## MIOX2 Inositol oxygenase 2 in Arabidopsis thaliana

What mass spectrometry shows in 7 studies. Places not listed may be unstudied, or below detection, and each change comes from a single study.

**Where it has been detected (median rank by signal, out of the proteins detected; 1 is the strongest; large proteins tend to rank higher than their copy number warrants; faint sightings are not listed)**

seedling | rank 4000 of 6100 (3 studies, 3800 to 4600)

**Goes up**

carbon starvation vs control with carbon [Arabidopsis thaliana Col-0 plants]: 7.4-fold (n=4)
carbon starvation vs control with carbon, in atg5 knockout [Arabidopsis thaliana plants]: 7.7-fold (n=4)
carbon starvation vs control with carbon, in atg7 knockout [Arabidopsis thaliana plants]: 4.6-fold (n=4)
carbon starvation vs control with carbon, in atg8 nine-gene mutant [Arabidopsis thaliana plants]: 4.3-fold (n=4)

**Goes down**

300 mM mannitol vs control, 6 h [roots of Arabidopsis thaliana Col-0 seedlings]: quantified only in control 6 h (n=4)
8 h white light vs 0 h (etiolated) [whole seedlings of Arabidopsis thaliana Col-0 grown 3 days in the dark]: 3.5-fold (n=3)
12 h white light vs 0 h (etiolated) [whole seedlings of Arabidopsis thaliana Col-0 grown 3 days in the dark]: 3.2-fold (n=3)
24 h white light vs 0 h (etiolated) [whole seedlings of Arabidopsis thaliana Col-0 grown 3 days in the dark]: 9.7-fold (n=3)
48 h white light vs 0 h (etiolated) [whole seedlings of Arabidopsis thaliana Col-0 grown 3 days in the dark]: 18-fold (n=3); this study has 2 more such comparisons
nitrogen starvation vs control with nitrogen [Arabidopsis thaliana Col-0 plants]: 9-fold (n=4)
nitrogen starvation vs control with nitrogen, in atg5 knockout [Arabidopsis thaliana plants]: 4.6-fold (n=4)

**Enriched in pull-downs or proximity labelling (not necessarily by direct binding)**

AHA-labelled click enrichment vs no-AHA control [click-enriched newly synthesized proteins from Arabidopsis thaliana seedlings]: quantified only in AHA unstressed (n=4)